# Caenorhabditis elegans perm-4 (PERMeable eggshell)

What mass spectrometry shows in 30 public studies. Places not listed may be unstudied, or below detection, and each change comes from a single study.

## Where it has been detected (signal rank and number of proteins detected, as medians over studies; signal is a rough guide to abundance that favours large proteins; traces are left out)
adult [no. 25 of 56 (1 study)]
whole organism [no. 400 of 4100 (6 studies, 27 to 1200)]
germline [no. 190 of 720 (1 study)]
whole body [no. 470 of 3300 (8 studies, middle half 300 to 660)]
whole worm [no. 320 of 1400 (1 study)]
gonad [no. 460 of 2500 (1 study)]
adult worm [no. 440 of 2100 (1 study)]
intestine [no. 480 of 2100 (1 study)]
whole animal [no. 830 of 4700 (4 studies, 210 to 2100)]
young adult [no. 650 of 1100 (3 studies, 470 to 3500)]
embryo [no. 1300 of 1900 (1 study)]

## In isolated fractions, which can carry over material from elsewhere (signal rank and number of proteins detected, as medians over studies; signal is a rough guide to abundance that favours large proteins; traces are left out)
whole-animal lysate, soluble fraction [no. 380 of 4000 (1 study)]
whole animal, polysomes [no. 440 of 2900 (1 study)]
whole animal, insoluble fraction [no. 820 of 3900 (1 study)]

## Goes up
single whole adult Caenorhabditis elegans worms; adult day 10 vs adult day 1: 29x (n=10)
single whole adult Caenorhabditis elegans worms; adult day 5 vs adult day 1: 23x (n=11)
insoluble protein aggregates from Caenorhabditis elegans; day 6 vs day 0, wild type: 22x (n=3)
whole adult C. elegans worms; day 5 vs day 1 of adulthood, wild type: 2.7x (n=4)
whole adult C. elegans worms; day 15 vs day 1 of adulthood, wild type: 11x (n=4)
whole adult Caenorhabditis elegans worms fed E. coli HT115; adult day 12 vs adult day 2, both control RNAi: 11x (n=5)
1-day-old adult Caenorhabditis elegans wild-type worms; cisplatin (300 ug/ml, 6 h) vs untreated: 2x (n=4)
1-day-old adult Caenorhabditis elegans sek-1 mutant worms; cisplatin (300 ug/ml, 6 h) vs untreated, in sek-1 mutants: 1.6x (n=4)

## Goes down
single whole aged Caenorhabditis elegans worms; mobility class C vs mobility class A: 2.2x (n=10)
single whole aged Caenorhabditis elegans worms; mobility class C vs mobility class B: 2.9x (n=10)
insoluble fraction of lysate from non-synchronized hsp-17 deletion Caenorhabditis elegans heated at 37 °C; added Sip1 vs no added chaperone: 1.7x (n=4)
whole wild-type Caenorhabditis elegans worms grown on E. coli; metformin (100 mM) vs untreated, in wild-type worms: 1.6x (n=3)

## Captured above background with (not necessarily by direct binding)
GFP-Trap pull-downs from Caenorhabditis elegans; GCN-1 pull-down vs N2 control: quantified only in GCN-1 IP (n=3)
TurboID proximity-labelling pull-downs from adult Caenorhabditis elegans; TurboID::PRG-1 pull-down vs TurboID::PIE-1 3'UTR control: 3.8x (n=3)

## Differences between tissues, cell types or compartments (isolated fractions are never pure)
Caenorhabditis elegans; gonad vs intestine: 4.5x higher (n=3)